cdc13 – G2/mitotic-specific cyclin cdc13 in Schizosaccharomyces pombe

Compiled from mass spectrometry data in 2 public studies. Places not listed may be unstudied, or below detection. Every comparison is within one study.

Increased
• fission yeast p41-nmt1:slp1 cells grown in EMM; thiamine (4 h, slp1 repression) vs 0 h: 4x (n=4)
• fission yeast p41-nmt1:slp1 cells grown in EMM; thiamine (5 h, slp1 repression) vs 0 h: 4.1x (n=4)
• fission yeast p41-nmt1:slp1 cells grown in EMM; thiamine (6 h, slp1 repression) vs 0 h: 4.2x (n=4)

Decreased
• Schizosaccharomyces pombe whole-cell lysates; phosphate-free medium for 8 h vs before starvation: 1.3x
• Schizosaccharomyces pombe whole-cell lysates; phosphate-free medium for 12 h vs before starvation: 1.5x
• Schizosaccharomyces pombe whole-cell lysates; phosphate-free medium for 24 h vs before starvation: 1.8x